== Felis catus RAB8B, member RAS onco family (RAB8B) [M3X2N9] ==

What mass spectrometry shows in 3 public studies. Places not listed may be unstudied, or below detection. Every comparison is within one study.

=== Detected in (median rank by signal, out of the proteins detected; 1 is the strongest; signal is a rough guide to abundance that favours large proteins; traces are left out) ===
- connective tissue  rank 420 of 1800 (1 study)
- blood serum  rank 560 of 1600 (1 study)
- oocytes  rank 1700 of 3200 (1 study)